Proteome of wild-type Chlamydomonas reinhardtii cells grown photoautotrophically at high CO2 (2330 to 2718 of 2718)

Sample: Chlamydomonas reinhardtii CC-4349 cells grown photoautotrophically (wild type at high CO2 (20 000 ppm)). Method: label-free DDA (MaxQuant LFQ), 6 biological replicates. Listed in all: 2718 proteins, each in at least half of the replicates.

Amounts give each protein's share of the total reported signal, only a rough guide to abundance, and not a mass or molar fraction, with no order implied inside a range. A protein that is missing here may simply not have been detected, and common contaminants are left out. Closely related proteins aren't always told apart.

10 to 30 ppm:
gene	protein
CFAP300	Cilia- and flagella-associated protein 300
CFAP45	Cilia- and flagella-associated protein 45
CHLRE_01g002050v5	Acid phosphatase
CHLRE_01g005900v5	ApaG domain-containing protein
CHLRE_01g011400v5	Uncharacterized protein
CHLRE_01g012450v5	HECT-type E3 ubiquitin transferase
CHLRE_01g016150v5	ADP-ribosylglycohydrolase
CHLRE_01g021650v5	Uncharacterized protein
CHLRE_01g025350v5	YdbS-like PH domain-containing protein
CHLRE_01g032150v5	Uncharacterized protein
CHLRE_01g034050v5	Aminotransferase class I/classII large domain-containing protein
CHLRE_01g039150v5	Protein TIC 20
CHLRE_01g039350v5	NADPH--hemoprotein reductase
CHLRE_01g039750v5	Peptide deformylase
CHLRE_01g042900v5	rRNA adenine N(6)-methyltransferase
CHLRE_01g043000v5	Radical SAM core domain-containing protein
CHLRE_01g048150v5	TNase-like domain-containing protein
CHLRE_01g049550v5	RanBD1 domain-containing protein
CHLRE_01g054800v5	Paladin
CHLRE_02g077650v5	Tyrosine specific protein phosphatases domain-containing protein
CHLRE_02g080150v5	Flagellar associated protein
CHLRE_02g083850v5	Uncharacterized protein
CHLRE_02g084650v5	Importin N-terminal domain-containing protein
CHLRE_02g086700v5	Conserved oligomeric Golgi complex subunit 7
CHLRE_02g088400v5	PDZ domain-containing protein
CHLRE_02g091850v5	Enoyl-CoA hydratase
CHLRE_02g092250v5	peptidylprolyl isomerase
CHLRE_02g092550v5	STI1 domain-containing protein
CHLRE_02g093300v5	Beta-catenin-like protein 1 N-terminal domain-containing protein
CHLRE_02g095071v5	Uncharacterized protein
CHLRE_02g095077v5	CBS domain-containing protein
CHLRE_02g095127v5	NADP-dependent oxidoreductase domain-containing protein
CHLRE_02g095133v5	NAD(P)-binding domain-containing protein
CHLRE_02g095200v5	ABC transporter domain-containing protein
CHLRE_02g095600v5	Uncharacterized protein
CHLRE_02g100050v5	Prolyl 4-hydroxylase alpha subunit domain-containing protein
CHLRE_02g101850v5	Uncharacterized protein
CHLRE_02g102350v5	Autophagy-related protein 3
CHLRE_02g107550v5	Uncharacterized protein
CHLRE_02g107850v5	Uncharacterized protein
CHLRE_02g108050v5	Endoplasmic reticulum transmembrane protein
CHLRE_02g112150v5	Phospholipase B-like
CHLRE_02g113600v5	Protein kinase domain-containing protein
CHLRE_02g114250v5	1,4-dihydroxy-2-naphthoyl-CoA synthase
CHLRE_02g114850v5	Amidase domain-containing protein
CHLRE_02g141250v5	protein-serine/threonine phosphatase
CHLRE_02g141606v5	Dynein axonemal heavy chain 7
CHLRE_02g142126v5	Uncharacterized protein
CHLRE_02g142200v5	Glutathione S-transferase
CHLRE_02g143567v5	Uncharacterized protein
CHLRE_02g144000v5	Pseudouridine-5'-phosphate glycosidase
CHLRE_02g146050v5	Acetyl-CoA C-acetyltransferase
CHLRE_02g146600v5	MHD domain-containing protein
CHLRE_02g147850v5	Uncharacterized protein
CHLRE_03g143947v5	SnoaL-like domain-containing protein
CHLRE_03g145127v5	PLD phosphodiesterase domain-containing protein
CHLRE_03g145887v5	Sec-independent protein translocase protein TatC
CHLRE_03g155051v5	sphinganine-1-phosphate aldolase
CHLRE_03g156100v5	SART-1 family protein
CHLRE_03g157300v5	poly(A)-specific ribonuclease
CHLRE_03g167400v5	Uncharacterized protein
CHLRE_03g175850v5	DNA-(apurinic or apyrimidinic site) endonuclease
CHLRE_03g178300v5	Pre-mRNA-splicing factor 38
CHLRE_03g179901v5	Uncharacterized protein
CHLRE_03g184500v5	ARC6 IMS domain-containing protein
CHLRE_03g185200v5	Calcineurin-like phosphoesterase domain-containing protein
CHLRE_03g185600v5	Lipoyl-binding domain-containing protein
CHLRE_03g191150v5	Uncharacterized protein
CHLRE_03g191850v5	Ketoreductase domain-containing protein
CHLRE_03g191900v5	Ubiquitin-like domain-containing protein
CHLRE_03g199150v5	NAD-dependent epimerase/dehydratase domain-containing protein
CHLRE_03g199983v5	Serine/threonine-protein phosphatase
CHLRE_03g200050v5	EF-hand domain-containing protein
CHLRE_03g201300v5	DOMON domain-containing protein
CHLRE_03g203800v5	Uncharacterized protein
CHLRE_03g211521v5	UspA domain-containing protein
CHLRE_03g211745v5	Uncharacterized protein
CHLRE_04g213905v5	RRM domain-containing protein
CHLRE_04g213985v5	J domain-containing protein
CHLRE_04g214250v5	Argonaute-like protein
CHLRE_04g215350v5	WD repeat-containing protein 75 second beta-propeller domain-containing protein
CHLRE_04g217929v5	Sulfite oxidase
CHLRE_04g221350v5	OCRE domain-containing protein
CHLRE_05g232002v5	Acyl-coenzyme A oxidase
CHLRE_05g232600v5	Peptidase M11 gametolysin domain-containing protein
CHLRE_05g234655v5	Protein phosphatase 1 regulatory subunit 7
CHLRE_05g239450v5	Tyrosine specific protein phosphatases domain-containing protein
CHLRE_05g241750v5	Protein-serine/threonine kinase
CHLRE_05g245550v5	1-phosphatidylinositol 4-kinase
CHLRE_06g255950v5	Uncharacterized protein
CHLRE_06g261150v5	biotin synthase
CHLRE_06g265850v5	PDZ domain-containing protein
CHLRE_06g267700v5	Peptidase S49 domain-containing protein
CHLRE_06g268200v5	Uncharacterized protein
CHLRE_06g271050v5	Inosine/uridine-preferring nucleoside hydrolase domain-containing protein
CHLRE_06g278126v5	Sphingomyelin phosphodiesterase 4
CHLRE_06g278142v5	Uncharacterized protein
CHLRE_06g278157v5	ADP-ribosylhydrolase ARH3
CHLRE_06g278254v5	non-specific serine/threonine protein kinase
CHLRE_06g280800v5	Tetratricopeptide SHNi-TPR domain-containing protein
CHLRE_06g282200v5	Uncharacterized protein
CHLRE_06g285150v5	L-ascorbate peroxidase
CHLRE_06g286550v5	Bax inhibitor-1/YccA family protein
CHLRE_06g288850v5	Plastid lipid-associated protein/fibrillin conserved domain-containing protein
CHLRE_06g291850v5	Uncharacterized protein
CHLRE_06g292400v5	Uncharacterized protein
CHLRE_06g300750v5	Intron-binding protein aquarius
CHLRE_06g302600v5	VHS domain-containing protein
CHLRE_06g302850v5	DUF7798 domain-containing protein
CHLRE_06g306400v5	Aminotransferase class I/classII large domain-containing protein
CHLRE_06g306650v5	Peptidase M48 domain-containing protein
CHLRE_06g310950v5	FAD dependent oxidoreductase domain-containing protein
CHLRE_07g313122v5	Probable glutamyl endopeptidase, chloroplastic
CHLRE_07g313250v5	ABC transporter domain-containing protein
CHLRE_07g313450v5	Uncharacterized protein
CHLRE_07g314600v5	ribose-5-phosphate isomerase
CHLRE_07g324050v5	Cullin family profile domain-containing protein
CHLRE_07g324550v5	Putative D-lactate dehydrogenase
CHLRE_07g328850v5	non-specific serine/threonine protein kinase
CHLRE_07g330950v5	AP complex subunit sigma
CHLRE_07g332800v5	U3 small nucleolar RNA-associated protein 22
CHLRE_07g334250v5	SET domain-containing protein
CHLRE_07g337150v5	Replication factor C subunit 2
CHLRE_07g338451v5	Fructose-1,6-bisphosphatase
CHLRE_07g339350v5	Geranylgeranyl transferase type-2 subunit alpha
CHLRE_07g346350v5	CRAL-TRIO domain-containing protein
CHLRE_08g360400v5	Uncharacterized protein
CHLRE_08g363300v5	Nucleoside phosphorylase domain-containing protein
CHLRE_08g363874v5	Alpha-glucan water dikinase phosphohistidine-like domain-containing protein
CHLRE_08g367350v5	SET domain-containing protein
CHLRE_08g375084v5	PWI domain-containing protein
CHLRE_08g375500v5	glutamine--fructose-6-phosphate transaminase (isomerizing)
CHLRE_08g375950v5	UVR domain-containing protein
CHLRE_08g377150v5	Uncharacterized protein
CHLRE_08g377350v5	Guanylate kinase 1
CHLRE_08g383101v5	Fibronectin type-III domain-containing protein
CHLRE_08g383450v5	FIST domain-containing protein
CHLRE_08g383550v5	U-box domain-containing protein
CHLRE_08g384000v5	Cytochrome P450
CHLRE_08g384750v5	Alpha-amylase
CHLRE_09g387050v5	Carbohydrate kinase PfkB domain-containing protein
CHLRE_09g387245v5	dolichyl-diphosphooligosaccharide--protein glycotransferase
CHLRE_09g387763v5	Glycerol-3-phosphate dehydrogenase [NAD(+)]
CHLRE_09g390319v5	SEC7 domain-containing protein
CHLRE_09g392208v5	Uncharacterized protein
CHLRE_09g392430v5	Uncharacterized protein
CHLRE_09g393650v5	Protein kinase domain-containing protein
CHLRE_09g395800v5	Uncharacterized protein
CHLRE_09g397900v5	Cleft lip and palate associated transmembrane protein
CHLRE_09g397993v5	Flagellar associated protein
CHLRE_09g403182v5	S1 motif domain-containing protein
CHLRE_09g405800v5	CBS domain-containing protein
CHLRE_09g406600v5	Uncharacterized protein
CHLRE_09g407801v5	Protein kinase domain-containing protein
CHLRE_10g423800v5	Uncharacterized protein
CHLRE_10g426400v5	Thioredoxin domain-containing protein
CHLRE_10g428664v5	Uncharacterized protein
CHLRE_10g432000v5	DNA damage-binding protein 1
CHLRE_10g432400v5	Uncharacterized protein
CHLRE_10g437450v5	Heterogeneous nuclear ribonucleoprotein Q acidic domain-containing protein
CHLRE_10g446000v5	C2 NT-type domain-containing protein
CHLRE_10g450500v5	CBM20 domain-containing protein
CHLRE_10g452500v5	NUC153 domain-containing protein
CHLRE_10g459600v5	CCAAT-binding factor domain-containing protein
CHLRE_10g466250v5	Small-subunit processome Utp21 domain-containing protein
CHLRE_10g466450v5	RRM domain-containing protein
CHLRE_11g467556v5	DAAF9 N-terminal domain-containing protein
CHLRE_11g467620v5	Uncharacterized protein
CHLRE_11g467708v5	Uncharacterized protein
CHLRE_11g467712v5	CBM20 domain-containing protein
CHLRE_11g468350v5	FAD-binding domain-containing protein
CHLRE_11g475050v5	Uncharacterized protein
CHLRE_11g482700v5	HMG box domain-containing protein
CHLRE_12g484350v5	CBS domain-containing protein
CHLRE_12g487450v5	C2 Aida-type domain-containing protein
CHLRE_12g490850v5	Importin N-terminal domain-containing protein
CHLRE_12g491050v5	Uncharacterized protein
CHLRE_12g496200v5	Exportin-T
CHLRE_12g499750v5	RRM domain-containing protein
CHLRE_12g500400v5	Uncharacterized protein
CHLRE_12g500650v5	RNB domain-containing protein
CHLRE_12g502800v5	BING4 C-terminal domain-containing protein
CHLRE_12g503350v5	Plastid lipid-associated protein/fibrillin conserved domain-containing protein
CHLRE_12g503500v5	Golgi apparatus protein 1
CHLRE_12g506050v5	Suppressor of forked domain-containing protein
CHLRE_12g515150v5	MICOS complex subunit MIC10
CHLRE_12g518900v5	NADP-dependent oxidoreductase domain-containing protein
CHLRE_12g520250v5	Paf1 complex component
CHLRE_12g521200v5	Replication factor C subunit 1
CHLRE_12g527050v5	CRAL-TRIO domain-containing protein
CHLRE_12g534350v5	3-hydroxybutyryl-CoA dehydrogenase
CHLRE_12g537671v5	SNF2 super family
CHLRE_12g538700v5	Letm1 RBD domain-containing protein
CHLRE_12g540200v5	RNA helicase
CHLRE_12g540500v5	Peroxisomal biogenesis factor 11
CHLRE_12g547300v5	ABC transporter domain-containing protein
CHLRE_12g548000v5	BP28 C-terminal domain-containing protein
CHLRE_12g548900v5	Uncharacterized protein
CHLRE_12g551100v5	Uncharacterized protein
CHLRE_12g551900v5	Uncharacterized protein
CHLRE_12g553050v5	RRM Nup35-type domain-containing protein
CHLRE_13g564400v5	Uncharacterized protein
CHLRE_13g566150v5	rRNA methyltransferase 1, mitochondrial
CHLRE_13g566450v5	Protein kinase domain-containing protein
CHLRE_13g567650v5	Lysosomal Pro-X carboxypeptidase
CHLRE_13g567950v5	Glucose-1-phosphate adenylyltransferase
CHLRE_13g570550v5	CMP/dCMP-type deaminase domain-containing protein
CHLRE_13g573150v5	5'-nucleotidase
CHLRE_13g584950v5	Uncharacterized protein
CHLRE_13g587500v5	Amine oxidase domain-containing protein
CHLRE_13g587800v5	Uncharacterized protein
CHLRE_13g588550v5	Uncharacterized protein
CHLRE_13g603500v5	Uncharacterized protein
CHLRE_13g607300v5	Mitogen-activated protein kinase
CHLRE_13g607450v5	Dihydroxyacetone kinase
CHLRE_13g607500v5	SAP domain-containing protein
CHLRE_14g611100v5	Uncharacterized protein
CHLRE_14g612000v5	Protein kinase domain-containing protein
CHLRE_14g613850v5	Uncharacterized protein
CHLRE_14g615450v5	Uncharacterized protein
CHLRE_14g628050v5	Conserved oligomeric Golgi complex subunit 1
CHLRE_14g630301v5	CRM domain-containing protein
CHLRE_14g630950v5	Uncharacterized protein
CHLRE_14g633550v5	SCP2 domain-containing protein
CHLRE_15g638450v5	RAP domain-containing protein
CHLRE_16g647500v5	Peptidase M16 C-terminal domain-containing protein
CHLRE_16g647534v5	Thioredoxin domain-containing protein
CHLRE_16g653700v5	PH domain-containing protein
CHLRE_16g662200v5	CYTH domain-containing protein
CHLRE_16g664050v5	VASt domain-containing protein
CHLRE_16g664600v5	NADH dehydrogenase [ubiquinone] 1 alpha subcomplex subunit 13
CHLRE_16g666550v5	Uncharacterized protein
CHLRE_16g668350v5	Uncharacterized protein
CHLRE_16g670800v5	Tubulin-specific chaperone A
CHLRE_16g672041v5	tRNA (guanine(37)-N1)-methyltransferase
CHLRE_16g675350v5	tripeptidyl-peptidase II
CHLRE_16g676850v5	AAA+ ATPase domain-containing protein
CHLRE_16g678213v5	Palmitoyl-protein thioesterase 1
CHLRE_16g678437v5	Cytochrome P450
CHLRE_16g683437v5	ELYS-like domain-containing protein
CHLRE_16g684650v5	Uncharacterized protein
CHLRE_16g690000v5	Hydroxyproline O-arabinosyltransferase-like domain-containing protein
CHLRE_16g690300v5	PDZ domain-containing protein
CHLRE_16g693202v5	assimilatory sulfite reductase (ferredoxin)
CHLRE_16g693600v5	Hydroxyproline-rich cell wall protein
CHLRE_16g695300v5	THO complex subunit 1
CHLRE_17g698365v5	Uncharacterized protein
CHLRE_17g702750v5	3-dehydrosphinganine reductase
CHLRE_17g715300v5	Polycystin cation channel PKD1/PKD2 domain-containing protein
CHLRE_17g717900v5	Pherophorin domain-containing protein
CHLRE_17g718350v5	Signal recognition particle receptor subunit beta
CHLRE_17g718850v5	Replication protein A subunit
CHLRE_17g718900v5	EF-hand domain-containing protein
CHLRE_17g722500v5	Mannose-P-dolichol utilization defect 1 protein homolog
CHLRE_17g722800v5	Uncharacterized protein
CHLRE_17g723550v5	histidinol-phosphatase
CHLRE_17g725200v5	MDR-like ABC transporter
CHLRE_17g730000v5	Uncharacterized protein
CHLRE_17g731350v5	Uncharacterized protein
CHLRE_17g736650v5	Aminopeptidase N
CHLRE_17g738200v5	PRC-barrel domain-containing protein
CHLRE_17g743597v5	Uncharacterized protein
CHLRE_17g743847v5	U-box domain-containing protein
CHLRE_18g749697v5	Fucosyltransferase
CHLRE_19g751197v5	Uncharacterized protein
CHLRE_50g761447v5	SAM-dependent MTase RsmB/NOP-type domain-containing protein
CLPT4	ATP-dependent Clp protease ATP-binding subunit CLPT4, chloroplastic
Cre01.g010000_4532.1.p	
Cre02.g113400_4532.1.p	
Cre03.g800362_4532.1.p	
Cre03.g800413_4532.1.p	
Cre06.g255350_4532.1.p	
Cre07.g352550_4532.1.p	
Cre09.g388800_4532.1.p	
Cre09.g393400_4532.3.p	
Cre09.g394880_4532.1.p	
Cre09.g801017_4532.1.p	
Cre12.g516950_4532.1.p	
Cre12.g561550_4532.2.p	
Cre12.g801343_4532.1.p	
Cre14.g801607_4532.2.p	
Cre17.g707950_4532.1.p	
Cre23.g802172_4532.1.p	
CreCp.g802335_4532.1.p	
RSP3	Flagellar radial spoke protein 3
RSP6	Flagellar radial spoke protein 6

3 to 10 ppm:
symbol	protein_name
CHLRE_01g009950v5	Uncharacterized protein
CHLRE_01g011300v5	Carboxypeptidase
CHLRE_01g012800v5	Uncharacterized protein
CHLRE_01g013500v5	Hemerythrin-like domain-containing protein
CHLRE_01g018600v5	BAP29/BAP31 transmembrane domain-containing protein
CHLRE_01g020400v5	WD40 repeat-containing protein SMU1
CHLRE_01g023300v5	Gfo/Idh/MocA-like oxidoreductase N-terminal domain-containing protein
CHLRE_01g033832v5	DEAD box RNA helicase
CHLRE_01g051800v5	Aminotransferase class I/classII large domain-containing protein
CHLRE_01g052050v5	Ubiquinol-cytochrome c chaperone domain-containing protein
CHLRE_02g088100v5	Uncharacterized protein
CHLRE_02g092500v5	Upf1 domain-containing protein
CHLRE_02g095070v5	Signal recognition particle 19 kDa protein
CHLRE_02g095080v5	Band 7 domain-containing protein
CHLRE_02g097800v5	ABC transporter, multidrug resistance associated protein
CHLRE_03g152950v5	Pseudouridine synthase I TruA alpha/beta domain-containing protein
CHLRE_03g158500v5	Protein kinase domain-containing protein
CHLRE_03g158950v5	Uncharacterized protein
CHLRE_03g162950v5	CCDC81 HU domain-containing protein
CHLRE_03g163000v5	Centrosomal protein POC5
CHLRE_03g176700v5	Small ribosomal subunit protein mS29
CHLRE_03g178750v5	Uncharacterized protein
CHLRE_03g181200v5	methylcrotonoyl-CoA carboxylase
CHLRE_03g182350v5	Uncharacterized protein
CHLRE_03g190400v5	Uncharacterized protein
CHLRE_03g195500v5	Patatin
CHLRE_03g196450v5	Plus3 domain-containing protein
CHLRE_03g205750v5	C-CAP/cofactor C-like domain-containing protein
CHLRE_03g205809v5	5'-3' exonuclease domain-containing protein
CHLRE_04g221450v5	Pherophorin domain-containing protein
CHLRE_04g223300v5	Uncharacterized protein
CHLRE_05g232751v5	Major facilitator superfamily (MFS) profile domain-containing protein
CHLRE_05g236050v5	GRIP domain-containing protein
CHLRE_05g238100v5	Protein kinase domain-containing protein
CHLRE_05g246800v5	GUN4-like domain-containing protein
CHLRE_05g247550v5	Glutathione S-transferase
CHLRE_06g277050v5	Protein SDA1
CHLRE_06g278098v5	Uncharacterized protein
CHLRE_06g278173v5	RAP domain-containing protein
CHLRE_06g278183v5	Uncharacterized protein
CHLRE_06g278300v5	ALA-interacting subunit
CHLRE_06g281350v5	Lon protease homolog
CHLRE_06g283550v5	Caltractin
CHLRE_06g308100v5	Uncharacterized protein
CHLRE_06g310000v5	Clathrin/coatomer adaptor adaptin-like N-terminal domain-containing protein
CHLRE_07g342800v5	2-oxoadipate dioxygenase/decarboxylase
CHLRE_07g357450v5	Uncharacterized protein
CHLRE_08g358900v5	Hypoxanthine phosphoribosyltransferase
CHLRE_08g362750v5	Endonuclease
CHLRE_08g366150v5	Uncharacterized protein
CHLRE_08g370550v5	FAD-binding PCMH-type domain-containing protein
CHLRE_08g378200v5	NAD(P)H-hydrate epimerase
CHLRE_09g389250v5	Amine oxidase domain-containing protein
CHLRE_09g392579v5	Uncharacterized protein
CHLRE_09g394473v5	CBM20 domain-containing protein
CHLRE_09g411450v5	Protein kintoun
CHLRE_09g412150v5	Pentacotripeptide-repeat region of PRORP domain-containing protein
CHLRE_10g420100v5	J domain-containing protein
CHLRE_10g423400v5	tRNA-dihydrouridine(47) synthase [NAD(P)(+)]
CHLRE_10g430400v5	Ribosomal protein L37
CHLRE_10g443850v5	Uncharacterized protein
CHLRE_10g445050v5	RCK C-terminal domain-containing protein
CHLRE_10g445600v5	Bms1-type G domain-containing protein
CHLRE_10g457000v5	Peptidylprolyl isomerase
CHLRE_11g467616v5	Intraflagellar transport protein 56
CHLRE_11g480800v5	UTP23 sensor motif region domain-containing protein
CHLRE_11g482750v5	Importin N-terminal domain-containing protein
CHLRE_12g503400v5	Pre-mRNA-splicing factor 38
CHLRE_12g509250v5	Thioredoxin domain-containing protein
CHLRE_12g510300v5	UBC core domain-containing protein
CHLRE_12g511100v5	Tim44-like domain-containing protein
CHLRE_12g529450v5	Dynamin-type G domain-containing protein
CHLRE_12g533150v5	CHRD domain-containing protein
CHLRE_12g554953v5	Electron transfer flavoprotein subunit beta
CHLRE_12g560800v5	Peptidase M20 dimerisation domain-containing protein
CHLRE_13g566850v5	Uncharacterized protein
CHLRE_13g570400v5	ARMET C-terminal domain-containing protein
CHLRE_13g585900v5	Leucine aminopeptidase
CHLRE_13g587750v5	Conserved oligomeric Golgi complex subunit 6
CHLRE_14g610351v5	Uncharacterized protein
CHLRE_15g635350v5	type I protein arginine methyltransferase
CHLRE_15g639650v5	RAP domain-containing protein
CHLRE_15g641250v5	EF-hand domain-containing protein
CHLRE_16g649600v5	Uncharacterized protein
CHLRE_16g655650v5	SnoaL-like domain-containing protein
CHLRE_16g677850v5	Uncharacterized protein
CHLRE_16g683500v5	DEAD box RNA helicase
CHLRE_16g690450v5	Radial spoke protein 10
CHLRE_16g694208v5	PHD-type domain-containing protein
CHLRE_17g698850v5	Glycosyl hydrolase family 13 catalytic domain-containing protein
CHLRE_17g707050v5	RRM domain-containing protein
CHLRE_17g707400v5	K Homology domain-containing protein
CHLRE_17g725550v5	glucose-6-phosphate dehydrogenase (NADP(+))
CHLRE_17g727350v5	Large ribosomal subunit protein uL23c
CHLRE_17g747247v5	AAA+ ATPase domain-containing protein
CHLRE_19g750697v5	RAP domain-containing protein
Cre02.g079200_4532.1.p	
Cre03.g152850_4532.1.p	
Cre06.g252300_4532.1.p	
Cre06.g800744_4532.2.p	
Cre08.g367500_4532.1.p	
Cre15.g801835_4532.4.p	
SULP1	Sulfate permease 1, chloroplastic